Title: CCDC47 Coiled-coil domain-containing protein 47 in Gallus gallus [F1NL71]

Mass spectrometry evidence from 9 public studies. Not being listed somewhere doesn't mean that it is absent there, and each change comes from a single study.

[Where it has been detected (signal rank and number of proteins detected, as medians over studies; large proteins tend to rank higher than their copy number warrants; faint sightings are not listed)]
* DT40 cells [#1200 of 5100 (2 studies, 1100 to 1400)]
* bursa of Fabricius (Gallus gallus with Reticuloendotheliosis virus) [#1300 of 5600 (1 study)]
* midbrain [#1900 of 5800 (1 study)]
* liver [#1800 of 5300 (1 study)]
* chondrogenic micromass culture [#2200 of 5900 (1 study)]
* brain [#3300 of 6300 (1 study)]

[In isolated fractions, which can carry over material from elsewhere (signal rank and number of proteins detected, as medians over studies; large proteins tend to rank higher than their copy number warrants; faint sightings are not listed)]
* pectoralis major muscle, sarcoplasmic reticulum [#370 of 1700 (1 study)]

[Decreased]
* chondrogenic micromass cultures from chicken embryonic limb bud chondroprogenitor cells | day 6 vs day 1 of chondrogenic culture | 1.5× (n=3)

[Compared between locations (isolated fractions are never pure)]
* Gallus gallus embryo cells | migrasomes (collagen) vs cell body | 2.5× higher (n=3)